== Os05g0136900 Os05g0136900 protein in Oryza sativa ==

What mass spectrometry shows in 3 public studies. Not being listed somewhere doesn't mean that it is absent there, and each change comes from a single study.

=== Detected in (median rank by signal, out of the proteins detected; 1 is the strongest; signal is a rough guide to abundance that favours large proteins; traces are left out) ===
leaf; no. 1900 of 7700 (2 studies, 1400 to 2300)
shoot; no. 2300 of 4300 (1 study)
shoot (Oryza sativa with Rhizoctonia solani); no. 2700 of 4300 (1 study)